Pseudomonas putida PP_1476 YaeQ family protein [Q88MU2]

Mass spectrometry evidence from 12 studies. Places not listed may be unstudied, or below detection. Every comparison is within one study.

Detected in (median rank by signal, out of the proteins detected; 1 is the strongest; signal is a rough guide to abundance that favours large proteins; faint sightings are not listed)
cultured cells	rank 1100 of 2100 (12 studies, middle half 910 to 1300)

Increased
isoprenol vs no isoprenol [Pseudomonas putida KT2440 strain HGL0500 cultured in M9 glucose medium]: 1.5x (n=3)

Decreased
CRISPRi PP_0814+PP_0815+PP_1506 vs control strain [Pseudomonas putida KT2440 CRISPRi strains engineered for isoprenol production]: 1.5x (n=3)